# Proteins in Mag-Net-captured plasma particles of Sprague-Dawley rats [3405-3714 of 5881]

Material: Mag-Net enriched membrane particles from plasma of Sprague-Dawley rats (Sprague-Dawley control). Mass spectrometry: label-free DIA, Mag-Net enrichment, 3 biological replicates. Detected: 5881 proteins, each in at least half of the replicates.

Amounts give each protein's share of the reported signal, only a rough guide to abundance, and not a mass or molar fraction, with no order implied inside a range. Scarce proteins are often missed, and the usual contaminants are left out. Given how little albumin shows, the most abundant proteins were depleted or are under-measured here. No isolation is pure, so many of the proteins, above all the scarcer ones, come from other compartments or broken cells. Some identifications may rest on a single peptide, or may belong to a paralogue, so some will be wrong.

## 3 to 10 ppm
AABR07060971.1
AABR07065781.1
Aagab
Aarsd1
Abhd17a
Acp6
Acsf2
Adk
Adss
Agfg1
Aip
Akt1s1
Alg3
Alg8
Amdhd2
Anapc2
Ank3
Anks1a
Arfgap2
Arfrp1
Asah1
Atg16l1
Atp1b1
Atp6v1g1
Atp6v1h
Atxn10
B3galt6
Bank1
Bckdha
Bet1l
Bfar
Bloc1s1
Bloc1s2
Bloc1s4
Bloc1s5
Borcs7
Bst1
Casp1
Casp8
Cbr4
Ccdc93
Cck
Cd99l2
Chmp1a
Chmp2b
Cideb
Clca1
Clcc1
Cldnd1
Clstn3
Cmahp
Col15a1
Col3a1
Col5a2
Colgalt1
Commd3
Commd7
Coq9
Cps1
Csde1
Csgalnact1
Csnk1g1
Cux1-ps1
Cyb5r4
Cyld
Cyp4a2/Cyp4a14
Cyrib
Dap3
Dcp1a
Dcp1b
Dctn5
Dcxr
Dennd4b
Dennd4c
Dhrs1
Dhrs4
Dicer1
Dnaja3
Dnajb12
Dnajb14
Dnajc16
Dnph1
Dpp4
Dpy19l1
Dync1i1
Elp2
Elp5
Emilin2
ENSRNOG00000063329
ENSRNOG00000066358
ENSRNOG00000066785
ENSRNOG00000068441
ENSRNOG00000068499
ENSRNOG00000070725
Epb41l3
Epor
Ergic2
Ermap
Evi5l
Fam98c
Fbxo7
Fibp
Fkbp9
Fn3krp
Fntb
Frrs1
Furin
Galk2
Galnt5
Gcsh
Ggta1
Ghr
Gigyf1
Glmp
Glod4
Gmps
Gng14
Golga1
Golga7
Gpc6
Gpr108
Gpr15lg
Grap2
Grk2
Gstz1
Gulp1
Gypc
H3-3b
Herc1
Hexb
Hgf
Hip1
Hmgb1
Hnrnpa3
Hnrnpc
Hnrnph2
Hsd11b1
Hsd17b8
Htatip2
Idh1
Igfbp4
Il3ra
Ilf3
Inpp1
Ints1
Irak1
Irf3
Irf9
Irgq
Itga1
Ivd
Khnyn
Lactb
Lancl1
Lman2l
Lmnb1
LOC120093525
LOC120102832
Lox
Lrrc1
Ltn1
Maea
Magoh
Manf
Map2k2
Map2k4
Map3k2
Map4k2
Map7
Mapkapk5
Marchf5
Mcrip1
Mesd
Mios
Mon1a
Mpdz
Mrps16
Mrps27
Mrtfa
Mslnl
Msmo1
Mt-co1
Mtap
Mtcl1
Mtmr1
Nans
Ngfg
Nubp2
Pag1
Pals1
Pan2
Pan3
Pank4
Pdcd4
Pdzd2
Pebp1
Pex1
Pfas
Pi4k2b
Pip4p2
Pip5k1b
Pitpnm1
Plet1
Pnpla8
Ppa1
Ppid
Ppox
Ppp1r13b
Praf2
Ptgfrn
Ptpn23
Qsox2
R3hdm2
Rab28
Rab33b
Rabggtb
Rabl3
Rapgef2
Rbbp7
Rcc2
Rdh7
Reep6
RGD1560212
Rhbdf2
Rhbdl3
Rilp
Rnf123
Rnf126
Ro60
Rpa2
Rpap1
Rpl36a
Rpl38
Rps10
Rptor
Rufy3
Rusf1
S100a6
Sema6d
Sepsecs
Shc1
Sik3
Sla
Slamf6
Slc12a6
Slc25a10
Slc30a9
Slc35a1
Slc35a3
Slc66a2
Snrpd1
Snx13
Snx25
Snx33
Snx7
St3gal6
Stab1
Stam
Stat6
Stc2
Stx17
Stx6
Sugt1
Surf1
Sys1
Tapt1
Tarbp1
Tbc1d8b
Tbce
Tbck
Tbxa2r
Tek
Thop1
Timm9
Timp2
Tln2
Tmeff2
Tmem126a
Tmem65
Tmf1
Tnfaip8
Tnfaip8l2
Tnpo3
Tpcn1
Traf6
Trappc10
Trip10
Trip12
Tsc1
Tsc22d2
Tspan6
Tubgcp3
Tusc1
Txnrd1
Ubap2l
Ube2q2
Uchl3
Uchl5
Unc119
Usp25
Usp34
Usp46
Vps33a
Wdcp
Wdfy1
Wdr26
Wdr45b
Ythdc2
Zc3h12c
Zc3h15